## Glycine max Glycosyltransferase (A0A0R0GJG2)

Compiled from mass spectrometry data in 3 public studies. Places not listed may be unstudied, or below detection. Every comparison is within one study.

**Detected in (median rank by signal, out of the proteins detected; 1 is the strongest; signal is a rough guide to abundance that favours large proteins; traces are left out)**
- seed [no. 1400 of 3500 (1 study)]
- alternative protein food [no. 2700 of 4300 (1 study)]
- leaf [no. 5000 of 7200 (1 study)]